**At1g63010, SPX domain-containing membrane protein At1g63010, Arabidopsis thaliana**

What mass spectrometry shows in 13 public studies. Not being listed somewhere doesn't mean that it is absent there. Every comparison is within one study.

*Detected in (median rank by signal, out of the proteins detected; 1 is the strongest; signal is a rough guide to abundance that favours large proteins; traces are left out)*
- cultured cells [#1000 of 3500 (1 study)]
- shoot [#1800 of 6100 (2 studies, 1300 to 2300)]
- leaf epidermis (Arabidopsis thaliana with Fusarium graminearum) [#1500 of 3600 (1 study)]
- leaf epidermis [#1600 of 3700 (1 study)]
- root [#2600 of 6600 (5 studies, 870 to 4400)]
- seedling [#3000 of 4800 (2 studies, 2800 to 3200)]

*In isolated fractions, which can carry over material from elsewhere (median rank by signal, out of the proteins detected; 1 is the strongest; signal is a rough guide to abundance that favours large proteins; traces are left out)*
- root, plasma membrane [#1300 of 4800 (1 study)]

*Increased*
- seedlings of Arabidopsis thaliana Col-0; 150 mM NaCl for 2 days vs untreated, in Col-0: 2x (n=3)
- Arabidopsis thaliana cell suspension cultures; light-grown vs dark-grown: 2.4x (n=4)
- Arabidopsis thaliana plants; nitrogen starvation vs control with nitrogen, in atg5 knockout: 2.2x (n=4)
- Arabidopsis thaliana plants; nitrogen starvation vs control with nitrogen, in atg7 knockout: 1.8x (n=4)

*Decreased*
- roots of 14-day-old Arabidopsis thaliana seedlings grown on MS Gelzan plates; proUBQ10::sfGFP-MfnG (OMY-producing) vs wild type: 2x (n=3)

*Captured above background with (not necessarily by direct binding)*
- streptavidin pull-downs from 7-day-old Arabidopsis thaliana seedlings expressing TurboID-Venus-ROP6 vs streptavidin pull-downs from 7-day-old Arabidopsis thaliana seedlings expressing TurboID-YFP; TurboID-ROP6 pull-down vs TurboID-YFP alone, both mock-treated: 13x (n=3)